== Arabidopsis thaliana UGT72B1 UDP-glycosyltransferase 72B1 ==

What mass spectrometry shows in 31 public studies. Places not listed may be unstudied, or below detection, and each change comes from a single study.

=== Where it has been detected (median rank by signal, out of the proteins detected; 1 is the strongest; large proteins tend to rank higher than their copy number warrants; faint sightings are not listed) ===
- leaf epidermis  rank 870 of 3700 (1 study)
- leaf epidermis (Arabidopsis thaliana with Fusarium graminearum)  rank 910 of 3600 (1 study)
- root  rank 1300 of 5700 (6 studies, 240 to 3100)
- leaf  rank 1100 of 3100 (7 studies, 730 to 2300)
- rosette  rank 1700 of 4000 (2 studies, 1400 to 2000)
- seedling  rank 2400 of 5400 (7 studies, 1600 to 3100)
- shoot  rank 2200 of 4400 (5 studies, 1700 to 2700)
- cultured cells  rank 2000 of 3500 (1 study)
- whole plant  rank 2400 of 4600 (5 studies, 790 to 4800)

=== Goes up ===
- whole seedlings of Arabidopsis thaliana Col-0 grown 3 days in the dark | 72 h white light vs 0 h (etiolated) | 2.5-fold (n=3)
- whole seedlings of Arabidopsis thaliana Col-0 grown 3 days in the dark | 96 h white light vs 0 h (etiolated) | 3.6-fold (n=3)
- Arabidopsis thaliana cell suspension cultures | light-grown vs dark-grown | 3.5-fold (n=4)
- Arabidopsis thaliana Col-0 plants | nitrogen starvation vs control with nitrogen | 2.9-fold (n=4)
- Arabidopsis thaliana plants | nitrogen starvation vs control with nitrogen, in atg5 knockout | 3.2-fold (n=4)
- Arabidopsis thaliana plants | nitrogen starvation vs control with nitrogen, in atg7 knockout | 3.2-fold (n=4)
- Arabidopsis thaliana plants | nitrogen starvation vs control with nitrogen, in atg8 nine-gene mutant | 3.3-fold (n=4)

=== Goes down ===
- Arabidopsis thaliana suspension cell cultures | phosphate vs phosphate-starved | 3.9-fold (n=4)
- Arabidopsis thaliana suspension cell cultures | phosphate vs phosphite | 2.7-fold (n=4)
- rosette leaves of hydroponically grown Arabidopsis thaliana Col-0 plants | iron deficiency vs control | 2.3-fold (n=4)
- rosette leaves of hydroponically grown Arabidopsis thaliana Col-0 plants | simultaneous copper and iron deficiency vs control | 2.6-fold (n=4)
- roots of 11-day-old Arabidopsis thaliana seedlings | 10 mM KNO3 vs 1 mM KNO3, in Col-0 wild type | 1.7-fold (n=4)

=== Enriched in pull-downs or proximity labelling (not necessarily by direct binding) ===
- streptavidin pull-downs from roots of Arabidopsis thaliana seedlings fed biotin | CASP1-TurboID vs plasma membrane TurboID (SYP122) | 4.3-fold (n=3)